# Ankrd11, Ankyrin repeat domain-containing protein 11, Mus musculus [E9Q4F7]

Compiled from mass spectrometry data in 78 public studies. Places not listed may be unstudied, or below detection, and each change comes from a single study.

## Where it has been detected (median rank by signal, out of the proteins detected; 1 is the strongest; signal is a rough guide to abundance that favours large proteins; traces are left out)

- cortical GFP-negative cells; rank 440 of 3900 (2 studies, 390 to 490)
- Th17 cells; rank 1400 of 6000 (1 study)
- rod photoreceptors; rank 600 of 1100 (1 study)
- cone photoreceptors; rank 670 of 1100 (1 study)
- induced regulatory T cells; rank 1300 of 3800 (1 study)
- femur; rank 1900 of 6200 (1 study)
- MIN6 cells; rank 2400 of 8300 (1 study)
- kidney tubules; rank 2300 of 6600 (1 study)
- naive CD4+ T cells; rank 1900 of 4500 (1 study)
- pelvis; rank 2700 of 6100 (1 study)
- activated CD4+ T cells; rank 2400 of 4600 (2 studies, 2300 to 2500)
- forearm bone; rank 2800 of 6400 (1 study)
- Hepa 1-6 cells; rank 3400 of 7800 (1 study)
- embryo head; rank 3500 of 7400 (1 study)
- ML-1 cells; rank 3400 of 7000 (1 study)
- B cells; rank 3400 of 7000 (2 studies, 2400 to 4500)
- heart; rank 3300 of 6000 (1 study)
- T cells; rank 3700 of 7400 (1 study)
- spinal cord macrophages; rank 4000 of 8400 (1 study)
- Th2 cells; rank 3800 of 7200 (1 study)
- pluripotent stem cells; rank 3700 of 7000 (1 study)
- embryonic stem cells; rank 3800 of 7000 (8 studies, middle half 3400 to 4400)
- microglia; rank 3800 of 6700 (2 studies, 3600 to 3900)
- B16-F10 cells; rank 4100 of 7400 (1 study)
- colon epithelial cells; rank 4200 of 7300 (2 studies, 4000 to 4500)
- lymph node T cells; rank 4200 of 7000 (1 study)
- MH22a cells; rank 4100 of 6300 (1 study)
- diaphragm; rank 4100 of 6100 (1 study)
- CD8+ T cells; rank 4500 of 6900 (6 studies, 3200 to 4900)
- bone marrow inflammatory monocytes; rank 4400 of 6700 (1 study)
- retina; rank 4700 of 7300 (1 study)
- blood progenitor cells; rank 5100 of 8300 (1 study)
- hepatoma cells; rank 5300 of 8600 (1 study)
- posterior presomitic mesoderm; rank 5100 of 7800 (1 study)
- spleen; rank 5000 of 7600 (2 studies, 4000 to 6000)
- anterior presomitic mesoderm; rank 5200 of 7800 (1 study)
- somites; rank 5200 of 7800 (1 study)
- IMG microglial cells; rank 5400 of 8300 (1 study)
- striatum; rank 5600 of 8800 (1 study)
- bone marrow-derived macrophages; rank 5300 of 7800 (1 study)
- embryonic fibroblasts; rank 5500 of 8200 (3 studies, 4500 to 5600)
- glomeruli; rank 6200 of 9700 (1 study)

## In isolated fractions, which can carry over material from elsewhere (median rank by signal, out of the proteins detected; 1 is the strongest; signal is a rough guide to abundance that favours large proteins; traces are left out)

- embryonic stem cells, nucleus; rank 560 of 3100 (1 study)
- forebrain excitatory neurons, nucleus; rank 530 of 2100 (1 study)
- embryonic stem cells, chromatin; rank 890 of 5400 (2 studies, 750 to 1000)
- hippocampus, synaptic membranes; rank 830 of 2900 (1 study)
- pluripotent stem cells, chromatin; rank 1400 of 5600 (1 study)

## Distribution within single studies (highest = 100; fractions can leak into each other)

- fractions of neural stem cells: nucleus 100, whole 31, cytosol 13

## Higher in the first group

- mouse C3H10T1/2 cells; Acly shRNA knockdown vs control: 1.8-fold (n=3)
- mouse embryonic fibroblasts and early iPSC colonies during reprogramming with Yamanaka factors; CYLD-deficient vs wild-type, day 4 of reprogramming: quantified only in KO day 4 (n=3)
- mouse E14Tg2a embryonic stem cells; 2iL to serum/LIF for 3 days vs 2iL: quantified only in SL day 3 (n=3)
- mouse iKras pancreatic ductal adenocarcinoma cells; Kras G12D induction (doxycycline 24 h) vs uninduced: 1.9-fold (n=2)
- intestinal epithelial cells isolated from the colon of mice; wild-type Citrobacter rodentium infection vs uninfected: 1.3-fold (n=2)
- livers of adult female mice after 24 h fasting; hepatocyte Tsc1 knockout with RagA GTP vs wild type: 1.6-fold (n=4)

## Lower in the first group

- primary B cells from mouse lymph nodes; activated vs naive: 1.6-fold (n=3)
- B cells purified from lymph nodes of adult C57BL/6 mice; anti-IgM + anti-CD40 (40 h) vs naive: 1.5-fold (n=3)
- B cells purified from lymph nodes of adult C57BL/6 mice; anti-IgM + anti-CD40 + IL-4 (40 h) vs naive: 2-fold (n=3)
- B cells purified from lymph nodes of adult C57BL/6 mice; anti-IgM + IL-4 (40 h) vs naive: 2-fold (n=3)
- sorted male germ cells from mouse testis; zygotene vs leptotene spermatocytes: 1.8-fold (n=3)

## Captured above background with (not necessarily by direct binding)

- streptavidin pull-downs of nuclear lysates from mouse embryonic stem cells expressing BASU-tagged constructs; TAF3 reader-BASU pull-down vs nuclear BASU alone: 3-fold (n=4)
- anti-GFP pull-downs from nuclear extracts of mouse embryonic stem cells carrying inducible emGFP-RBM15; emGFP-RBM15 pull-down (doxycycline-induced) vs uninduced control pull-down: 6.3-fold (n=2)
- streptavidin pull-downs of biotinylated proteins from S-phase synchronized mouse NIH3T3 cells; MCM2-TurboID pull-down vs control: quantified only in MCM2 (n=2)
- streptavidin pull-downs of biotinylated proteins from S-phase synchronized mouse NIH3T3 cells; POLE3-TurboID pull-down vs control: quantified only in POLE3 (n=2)

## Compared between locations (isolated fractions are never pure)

- Mus musculus synaptic membranes; cerebellum vs hippocampus, males: 1.9-fold lower (n=4)
- mouse neural stem cells; nucleus vs whole cell input: 3.2-fold higher (n=4)
- mouse neural stem cells; nucleus vs cytosol: 7.5-fold higher (n=4)

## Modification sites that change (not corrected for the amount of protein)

- S1070 phosphorylation (E9Q4F7): mouse 3T3-L1 adipocytes differentiated in culture; insulin (100 nM, 10 min) vs no insulin, in control cells: quantified only in control insulin (n=6)
- S1219 and/or S1222 phosphorylation (E9Q4F7): mouse Ba/F3 pro-B cells expressing JAK2; JAK2 V617F vs wild-type JAK2, both untreated: 1.6-fold higher (n=4)
- S1623 phosphorylation (E9Q4F7): mouse 3T3-L1 adipocytes differentiated in culture; insulin (100 nM, 10 min) vs no insulin, in control cells: 15-fold higher (n=6)
- S1623 phosphorylation (E9Q4F7): mouse 3T3-L1 adipocytes differentiated in culture; insulin (100 nM, 10 min) vs no insulin, in dexamethasone-treated cells: 7.9-fold higher (n=4)
- S1623 phosphorylation (E9Q4F7): mouse 3T3-L1 adipocytes differentiated in culture; insulin (100 nM, 10 min) vs no insulin, in TNF-treated cells: 5.1-fold higher (n=4)
- S1623 phosphorylation (E9Q4F7): mouse 3T3-L1 adipocytes differentiated in culture; insulin (100 nM, 10 min) vs no insulin, in MPQ-treated cells: quantified only in MPQ insulin (n=4); this study has 2 more such comparisons
- S1676 phosphorylation (E9Q4F7): mouse Ba/F3 pro-B cells expressing JAK2; JAK2 V617F vs wild-type JAK2, both untreated: 2.1-fold lower (n=4)
- S1676 phosphorylation (E9Q4F7): mouse Ba/F3 pro-B cells expressing JAK2; ruxolitinib and EPO vs EPO alone, wild-type JAK2: quantified only in WT RUX+EPO (n=4)
- S1777 phosphorylation (E9Q4F7): ULK1/ULK2 double knockout mouse embryonic fibroblasts; HBSS starvation (1 h) vs fed DMEM, in ULK1-re-expressing cells: 2.1-fold lower (n=5)
- S1777 phosphorylation (E9Q4F7): mouse embryonic stem cells grown in SILAC medium; etoposide (0.5 µM, 4 h) vs untreated: 2.5-fold higher (n=2)
- S1777 phosphorylation (E9Q4F7): Erk1-knockout, Erk2-null mouse embryonic stem cells expressing analogue-sensitive Erk2 Q103A and inducible cRAF-ErT2; 4OHT induction of cRAF-ErT2 (2 h) vs non-induced, both with DMSO: 2-fold higher (n=3)
- S1799 phosphorylation (E9Q4F7): mouse 3T3-L1 adipocytes differentiated in culture; chronic insulin vs untreated, both insulin-stimulated: 2.8-fold lower (n=4)
- S1799 phosphorylation (E9Q4F7): mouse Ba/F3 pro-B cells expressing JAK2 V617F; MEK inhibitor vs DMSO: 4.1-fold lower (n=4)
- S1808 phosphorylation (E9Q4F7): mouse embryonic stem cells (E14TG2a) differentiated towards epiblast-like cells; 6 h of epiblast-like cell induction vs untreated: 10-fold lower (n=4)
- S1832 and/or S1844 phosphorylation (E9Q4F7): mouse Ba/F3 pro-B cells expressing JAK2; ruxolitinib and EPO vs EPO alone, wild-type JAK2: 1.9-fold higher (n=4)
- S1837 phosphorylation (E9Q4F7): mouse Ba/F3 pro-B cells expressing JAK2; ruxolitinib and EPO vs EPO alone, wild-type JAK2: 2.2-fold higher (n=4)
- S2139 phosphorylation (E9Q4F7): quiescent primary lung fibroblasts from mice, grown to confluence in culture; 32 °C vs 37 °C, both in 350 mOsm/l medium: 1.6-fold lower (n=2)
- S2354 phosphorylation (E9Q4F7): hippocampus of adult male C57BL/6N mice; pilocarpine-induced status epilepticus vs mock treatment, both 4 h after, diazepam given to both: 2.5-fold higher (n=4)
- S408 and/or T410 and/or S411 phosphorylation (E9Q4F7): mouse Ba/F3 pro-B cells expressing JAK2 V617F; Ybx1 shRNA knockdown vs non-targeting shRNA: 1.8-fold higher (n=4)
- S838 phosphorylation (E9Q4F7): mouse Ba/F3 pro-B cells expressing JAK2; JAK2 V617F vs wild-type JAK2, both untreated: quantified only in WT untreated (n=4)
- S838 phosphorylation (E9Q4F7): mouse Ba/F3 pro-B cells expressing JAK2; ruxolitinib and EPO vs EPO alone, wild-type JAK2: 1.6-fold lower (n=4)
- S838 phosphorylation (E9Q4F7): mouse Ba/F3 pro-B cells expressing JAK2 V617F; MEK inhibitor vs DMSO: quantified only in DMSO (n=4)
- S838 phosphorylation (E9Q4F7): ULK1/ULK2 double knockout mouse embryonic fibroblasts; HBSS starvation (1 h) vs fed DMEM, in ULK1-re-expressing cells: 2-fold lower (n=5)
- S838 phosphorylation (UID10642): mouse IB10 embryonic stem cells; 1 Gy X-rays vs unirradiated, 5 min after irradiation: 2.7-fold lower (n=6)
- T1783 phosphorylation (E9Q4F7): Erk1-knockout, Erk2-null mouse embryonic stem cells expressing analogue-sensitive Erk2 Q103A and inducible cRAF-ErT2; 4OHT induction of cRAF-ErT2 (2 h) vs non-induced, both with DMSO: 2.2-fold higher (n=3)